Drosophila melanogaster Ribosome assembly factor mrt4 (RpLP0-like)

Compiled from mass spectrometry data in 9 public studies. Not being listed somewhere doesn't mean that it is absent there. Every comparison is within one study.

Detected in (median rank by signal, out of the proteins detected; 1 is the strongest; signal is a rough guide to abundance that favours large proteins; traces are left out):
S2 cells (Drosophila melanogaster with Cricket paralysis virus)	no. 460 of 1400 (1 study)
S2 cells	no. 500 of 1400 (1 study)
whole body	no. 2400 of 4900 (2 studies, 1700 to 3100)
prepupa	no. 2900 of 6900 (1 study)
S2R+ cells	no. 2400 of 4200 (1 study)
testis	no. 4000 of 5700 (1 study)

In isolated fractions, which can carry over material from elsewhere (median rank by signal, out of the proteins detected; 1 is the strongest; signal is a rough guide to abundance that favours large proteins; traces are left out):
Kc167 cells, nucleus	no. 440 of 3600 (1 study)
L2-4 cells, final pellet	no. 430 of 3300 (1 study)
L2-4 cells, cytoplasm	no. 720 of 3300 (1 study)
embryo, nucleus	no. 770 of 3600 (1 study)
L2-4 cells, soluble nuclear extract	no. 1000 of 3800 (1 study)
L2-4 cells, membranes	no. 1000 of 3900 (1 study)